Title: Apolipoprotein A-I-2 (O57524) in Oncorhynchus mykiss

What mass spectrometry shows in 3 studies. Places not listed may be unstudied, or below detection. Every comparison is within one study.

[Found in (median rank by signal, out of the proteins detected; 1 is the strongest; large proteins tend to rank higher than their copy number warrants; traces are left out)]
coelomic fluid: no. 22 of 430 (1 study)
alevin: no. 71 of 2300 (1 study)
posterior intestinal mucosa (Oncorhynchus mykiss with Yersinia ruckeri): no. 590 of 1700 (1 study)